## phzB1 (Phenazine biosynthesis protein PhzB1), Pseudomonas aeruginosa

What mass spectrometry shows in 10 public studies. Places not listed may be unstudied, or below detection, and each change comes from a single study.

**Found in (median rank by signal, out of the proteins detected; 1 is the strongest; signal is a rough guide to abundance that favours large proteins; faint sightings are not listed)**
- cultured cells | no. 250 of 2800 (9 studies, middle half 230 to 500)
- cultured cells (Pseudomonas aeruginosa with Pseudomonas phage phiKZ) | no. 940 of 3300 (1 study)

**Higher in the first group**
- Pseudomonas aeruginosa clinical isolate LESB58 grown in cation-adjusted Mueller-Hinton broth; hydrogen peroxide (2 h) vs untreated 2 h control: 3.1-fold (n=4)

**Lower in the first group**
- Pseudomonas aeruginosa clinical isolate LESB58 grown in cation-adjusted Mueller-Hinton broth; carbenicillin (4 h) vs untreated 4 h control: 2.7-fold (n=4)
- Pseudomonas aeruginosa cultured in LB medium to early stationary phase; oxaborole-resistant mutant 5 vs wild type: 4.2-fold (n=4)
- Pseudomonas aeruginosa cultured in LB medium to early stationary phase; oxaborole-resistant mutant 7 vs wild type: 4.4-fold (n=4)
- Pseudomonas aeruginosa cultured in LB medium to early stationary phase; oxaborole-resistant mutant 10 vs wild type: 6.2-fold (n=4)
- Pseudomonas aeruginosa cultured in LB medium to early stationary phase; oxaborole-resistant mutant 11 vs wild type: 13-fold (n=4)
- Pseudomonas aeruginosa UCBPP-PA14 cells in MOPS minimal medium; nutrient-replete growth vs 48 h nitrogen starvation: 17-fold (n=4)
- Pseudomonas aeruginosa PAO1 cells; 10 µM D3 vs DMSO: 1.5-fold (n=4)